## Proteome of mouse gastrocnemius muscle, pooled across four adult ages [1-192 of 4625]

Calf gastrocnemius muscles were collected from mice aged 4, 8, 12 and 20 months after saline perfusion. Proteins were trypsin-digested and measured by label-free data-independent acquisition mass spectrometry. Samples from all four ages are pooled to describe adult skeletal muscle.

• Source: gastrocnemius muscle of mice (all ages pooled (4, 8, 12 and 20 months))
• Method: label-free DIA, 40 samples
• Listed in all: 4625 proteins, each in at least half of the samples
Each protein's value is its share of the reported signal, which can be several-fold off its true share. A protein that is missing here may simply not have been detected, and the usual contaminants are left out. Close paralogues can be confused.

| Gene name | Description | Abundance (ppm) |
| --- | --- | --- |
| Ckm | Creatine kinase M-type | 81000 |
| Acta1 | Actin, alpha skeletal muscle | 60000 |
| Myl11 | Myosin regulatory light chain 11 | 50000 |
| Gapdh | Glyceraldehyde-3-phosphate dehydrogenase | 45000 |
| Myl1 | Myosin light chain 1/3, skeletal muscle isoform | 39000 |
| Atp2a1 | Sarcoplasmic/endoplasmic reticulum calcium ATPase 1 | 35000 |
| Myh4 | Myosin-4 | 32000 |
| Aldoa | Fructose-bisphosphate aldolase A | 29000 |
| Eno1 | Alpha-enolase | 22000 |
| Myh8 | Myosin-8 | 22000 |
| Tpm1 | Tropomyosin alpha-1 chain | 21000 |
| Eno3 | Beta-enolase | 19000 |
| Ca3 | Carbonic anhydrase 3 | 18000 |
| Myh7 | Myosin-7 | 16000 |
| Ldha | L-lactate dehydrogenase A chain | 15000 |
| Pygm | Glycogen phosphorylase, muscle form | 13000 |
| Tpi1 | Triosephosphate isomerase | 12000 |
| Pkm | Pyruvate kinase PKM | 12000 |
| Alb | Albumin | 10000 |
| Pgam2 | Phosphoglycerate mutase 2 | 10000 |
| Tnnc2 | Troponin C, skeletal muscle | 9100 |
| Hbb-bs | Beta-globin | 8700 |
| Mybpc2 | Myosin-binding protein C, fast-type | 8200 |
| Myh13 | Myosin, heavy polypeptide 13, skeletal muscle | 7900 |
| Tnni2 | Troponin I, fast skeletal muscle | 7800 |
| Ak1 | Adenylate kinase isoenzyme 1 | 7100 |
| Slc25a4 | ADP/ATP translocase 1 | 6600 |
| Pvalb | Parvalbumin alpha | 6400 |
| Atp2a3 | Sarcoplasmic/endoplasmic reticulum calcium ATPase 3 | 6300 |
| Casq1 | Calsequestrin-1 | 6200 |
| Tnnt3 | Troponin T, fast skeletal muscle | 5600 |
| Atp5f1b | ATP synthase F(1) complex catalytic subunit beta, mitochondrial | 5200 |
| Mdh2 | Malate dehydrogenase, mitochondrial | 5000 |
| Mdh1 | Malate dehydrogenase, cytoplasmic | 5000 |
| Myom2 | Myomesin 2 | 4900 |
| Ldb3 | LIM domain-binding protein 3 | 4400 |
| Hba-a1 | Alpha globin 1 | 4100 |
| H4c1 | Histone H4 | 4000 |
| Pgk1 | Phosphoglycerate kinase 1 | 3800 |
| Ckmt2 | Creatine kinase S-type, mitochondrial | 3700 |
| H2az1/H2az2 | Histone H2A.Z | 3600 |
| Atp5f1a | ATP synthase F(1) complex subunit alpha, mitochondrial | 3500 |
| Srl | Sarcalumenin | 3500 |
| Aco2 | Aconitate hydratase, mitochondrial | 3300 |
| Tpm2 | Tropomyosin beta chain | 3300 |
| H2bc7/H2bc14/H2bc3/… | Histone H2B type 1-F/J/L | 3200 |
| Mb | Myoglobin | 3000 |
| Actn3 | Alpha-actinin-3 | 2900 |
| Pfkm | ATP-dependent 6-phosphofructokinase, muscle type | 2800 |
| Vdac1 | Non-selective voltage-gated ion channel VDAC1 | 2700 |
| Eef1a2 | Elongation factor 1-alpha 2 | 2700 |
| Myh1 | Myosin-1 | 2700 |
| Mtco2 | Cytochrome c oxidase subunit 2 | 2400 |
| Atp5mf | ATP synthase F(0) complex subunit f, mitochondrial | 2400 |
| Cycs | Cytochrome c, somatic | 2200 |
| Ttn | Titin | 2200 |
| Pgm1 | Phosphoglucomutase-1 | 2200 |
| Myom1 | Myomesin-1 | 2100 |
| Cox4i1 | Cytochrome c oxidase subunit 4 isoform 1, mitochondrial | 2000 |
| Gpd1 | Glycerol-3-phosphate dehydrogenase [NAD(+)], cytoplasmic | 2000 |
| Cox6b1 | Cytochrome c oxidase subunit 6B1 | 1900 |
| Cox5a | Cytochrome c oxidase subunit 5A, mitochondrial | 1900 |
| Got2 | Aspartate aminotransferase, mitochondrial | 1900 |
| Slc25a3 | Solute carrier family 25 member 3 | 1900 |
| Park7 | Parkinson disease protein 7 homolog | 1900 |
| Pdlim5 | PDZ and LIM domain protein 5 | 1800 |
| Pdlim7 | PDZ and LIM domain protein 7 | 1800 |
| Got1 | Aspartate aminotransferase, cytoplasmic | 1800 |
| Gpi | Glucose-6-phosphate isomerase | 1800 |
| Cs | Citrate synthase, mitochondrial | 1700 |
| Ndufa4 | Cytochrome c oxidase subunit NDUFA4 | 1700 |
| Rtn2 | Reticulon-2 | 1600 |
| Neb | Nebulin | 1500 |
| Uqcrc1 | Cytochrome b-c1 complex subunit 1, mitochondrial | 1500 |
| H3-5/H3c1/H3c2/… | Histone H3.3C | 1500 |
| Fabp3 | Fatty acid-binding protein, heart | 1500 |
| Atp5pd | ATP synthase peripheral stalk subunit d, mitochondrial | 1400 |
| Fhl1 | Four and a half LIM domains protein 1 | 1400 |
| Myoz1 | Myozenin-1 | 1400 |
| Nme1 | Nucleoside diphosphate kinase A | 1400 |
| Idh3a | Isocitrate dehydrogenase [NAD] subunit alpha, mitochondrial | 1400 |
| Hspa8 | Heat shock cognate 71 kDa protein | 1300 |
| Vdac3 | Non-selective voltage-gated ion channel VDAC3 | 1300 |
| Pias2 | E3 SUMO-protein ligase PIAS2 | 1300 |
| Myl3 | Myosin light chain 3 | 1300 |
| Pdha1 | Pyruvate dehydrogenase E1 component subunit alpha, somatic form, mitochondrial | 1300 |
| Ywhae | 14-3-3 protein epsilon | 1200 |
| Ampd1 | AMP deaminase 1 | 1200 |
| Apobec2 | C->U-editing enzyme APOBEC-2 | 1200 |
| Camsap2 | Calmodulin-regulated spectrin-associated protein 2 | 1200 |
| Cox6c | Cytochrome c oxidase subunit 6C | 1200 |
| Uqcrc2 | Cytochrome b-c1 complex subunit 2, mitochondrial | 1100 |
| Adss1 | Adenylosuccinate synthetase isozyme 1 | 1100 |
| Pebp1 | Phosphatidylethanolamine-binding protein 1 | 1100 |
| Mif | Macrophage migration inhibitory factor | 1100 |
| Akr1b1 | Aldo-keto reductase family 1 member B1 | 1100 |
| Cyc1 | Cytochrome c1, heme protein, mitochondrial | 1100 |
| Dlat | Dihydrolipoyllysine-residue acetyltransferase component of pyruvate dehydrogenase complex, mitochondrial | 1100 |
| Fabp4 | Fatty acid-binding protein, adipocyte | 1000 |
| Ndrg2 | Protein NDRG2 | 1000 |
| Hint1 | Adenosine 5'-monophosphoramidase HINT1 | 1000 |
| Myh2 | Myosin-2 | 980 |
| Fh | Fumarate hydratase, mitochondrial | 980 |
| Nme2 | Nucleoside diphosphate kinase B | 950 |
| Gstp1 | Glutathione S-transferase P 1 | 940 |
| Gstm1 | Glutathione S-transferase Mu 1 | 930 |
| Cfl2 | Cofilin-2 | 900 |
| Gstm2 | Glutathione S-transferase Mu 2 | 900 |
| Hadha | Trifunctional enzyme subunit alpha, mitochondrial | 890 |
| Mybpc1 | Myosin-binding protein C, slow-type | 890 |
| Actb | Actin, cytoplasmic 1 | 880 |
| Calm1/Calm2/Calm3 | Calmodulin-1 | 880 |
| Lgals1 | Galectin-1 | 880 |
| Mybph | Myosin-binding protein H | 880 |
| Serpina1a | Alpha-1-antitrypsin 1-1 | 870 |
| Cox5b | Cytochrome c oxidase subunit 5B, mitochondrial | 850 |
| Smyd1 | Histone-lysine N-methyltransferase Smyd1 | 850 |
| Atp5o | ATP synthase subunit O, mitochondrial | 840 |
| Tf | Serotransferrin | 830 |
| Sod1 | Superoxide dismutase [Cu-Zn] | 830 |
| Pdhb | Pyruvate dehydrogenase E1 component subunit beta, mitochondrial | 820 |
| Atp5me | ATP synthase F(0) complex subunit e, mitochondrial | 810 |
| Actg2 | Actin, gamma-enteric smooth muscle | 800 |
| Atp5mg | ATP synthase F(0) complex subunit g, mitochondrial | 800 |
| Etfa | Electron transfer flavoprotein subunit alpha, mitochondrial | 790 |
| Sdha | Succinate dehydrogenase [ubiquinone] flavoprotein subunit, mitochondrial | 790 |
| Agl | Glycogen debrancher | 790 |
| Myot | Myotilin | 780 |
| Ndufs1 | NADH-ubiquinone oxidoreductase 75 kDa subunit, mitochondrial | 780 |
| Cryab | Alpha-crystallin B chain | 760 |
| Sdhb | Succinate dehydrogenase [ubiquinone] iron-sulfur subunit, mitochondrial | 760 |
| Ppia | Peptidyl-prolyl cis-trans isomerase A | 760 |
| Idh3g | Isocitrate dehydrogenase [NAD] subunit gamma 1, mitochondrial | 750 |
| Des | Desmin | 750 |
| Prdx1 | Peroxiredoxin-1 | 740 |
| Fkbp1a | Peptidyl-prolyl cis-trans isomerase FKBP1A | 720 |
| Anxa6 | Annexin A6 | 720 |
| Klhl41 | Kelch-like protein 41 | 720 |
| Suclg1 | Succinate--CoA ligase [ADP/GDP-forming] subunit alpha, mitochondrial | 710 |
| Myl2 | Myosin regulatory light chain 2, ventricular/cardiac muscle isoform | 700 |
| Tubb4b | Tubulin beta-4B chain | 700 |
| Ndufa13 | NADH dehydrogenase [ubiquinone] 1 alpha subcomplex subunit 13 | 700 |
| Uqcrfs1 | Cytochrome b-c1 complex subunit Rieske, mitochondrial | 700 |
| Ndufs3 | NADH dehydrogenase [ubiquinone] iron-sulfur protein 3, mitochondrial | 690 |
| Etfb | Electron transfer flavoprotein subunit beta | 690 |
| Tuba4a | Tubulin alpha-4A chain | 690 |
| Vdac2 | Non-selective voltage-gated ion channel VDAC2 | 680 |
| Gyg1 | Glycogenin-1 | 680 |
| Atp5pf | ATP synthase peripheral stalk subunit F6, mitochondrial | 670 |
| Uqcrq | Cytochrome b-c1 complex subunit 8 | 670 |
| Nipsnap2 | Protein NipSnap homolog 2 | 670 |
| Acadl | Long-chain specific acyl-CoA dehydrogenase, mitochondrial | 660 |
| Ugp2 | UTP--glucose-1-phosphate uridylyltransferase | 660 |
| Atp5f1e | ATP synthase F(1) complex subunit epsilon, mitochondrial | 650 |
| Ywhag | 14-3-3 protein gamma | 650 |
| Idh2 | Isocitrate dehydrogenase [NADP], mitochondrial | 650 |
| Pdlim3 | PDZ and LIM domain protein 3 | 640 |
| Uqcr10 | Cytochrome b-c1 complex subunit 9 | 640 |
| Mpz | Myelin protein P0 | 640 |
| Flnc | Filamin-C | 630 |
| Rps6ka3 | Ribosomal protein S6 kinase alpha-3 | 630 |
| Dlst | Dihydrolipoyllysine-residue succinyltransferase component of 2-oxoglutarate dehydrogenase complex, mitochondrial | 620 |
| Hadhb | Trifunctional enzyme subunit beta, mitochondrial | 610 |
| H2ac20/Hist2h2aa1 | Histone H2A type 2-C | 610 |
| Ndufb10 | NADH dehydrogenase [ubiquinone] 1 beta subcomplex subunit 10 | 610 |
| Sucla2 | Succinate--CoA ligase [ADP-forming] subunit beta, mitochondrial | 600 |
| Hadh | Hydroxyacyl-coenzyme A dehydrogenase, mitochondrial | 600 |
| Uqcrb | Cytochrome b-c1 complex subunit 7 | 600 |
| Prdx3 | Thioredoxin-dependent peroxide reductase, mitochondrial | 600 |
| Cox7c | Cytochrome c oxidase subunit 7C, mitochondrial | 600 |
| Cacna2d1 | Voltage-dependent calcium channel subunit alpha-2/delta-1 | 590 |
| Hsp90ab1 | Heat shock protein HSP 90-beta | 580 |
| Slc25a12 | Electrogenic aspartate/glutamate antiporter SLC25A12, mitochondrial | 580 |
| Cpt2 | Carnitine O-palmitoyltransferase 2, mitochondrial | 560 |
| Bin1 | Myc box-dependent-interacting protein 1 | 550 |
| Prps1 | Ribose-phosphate pyrophosphokinase 1 | 540 |
| Ryr1 | Ryanodine receptor 1 | 540 |
| Eef2 | Elongation factor 2 | 540 |
| Myoz3 | Myozenin-3 | 530 |
| Ogdh | 2-oxoglutarate dehydrogenase complex component E1 | 530 |
| Sod2 | Superoxide dismutase [Mn], mitochondrial | 530 |
| Trdn | Triadin | 520 |
| Acyp2 | Acylphosphatase-2 | 510 |
| Apoa1 | Apolipoprotein A-I | 510 |
| Acsl1 | Long-chain-fatty-acid--CoA ligase 1 | 510 |
| Dcn | Decorin | 510 |
| Ift74 | Intraflagellar transport protein 74 homolog | 500 |
| Dld | Dihydrolipoyl dehydrogenase, mitochondrial | 500 |
| Ahnak | AHNAK nucleoprotein (desmoyokin) | 500 |
| Rps27a | Ubiquitin-ribosomal protein eS31 fusion protein | 500 |
| Uqcrh | Cytochrome b-c1 complex subunit 6, mitochondrial | 500 |
| Ndufv1 | NADH dehydrogenase [ubiquinone] flavoprotein 1, mitochondrial | 490 |

Creatine kinase M and skeletal actin lead the list, followed by glycolytic enzymes (Gapdh, Aldoa, Eno3, Pygm, Pgam2). Fast-fibre proteins are prominent: Myh4, Atp2a1, Tnni2, Tnnt3, parvalbumin and alpha-actinin-3. This pattern fits a largely fast, glycolytic muscle. Myosin heavy chain isoforms share many peptides, so the high ranks of the neonatal Myh8 and the extraocular Myh13 should be read cautiously.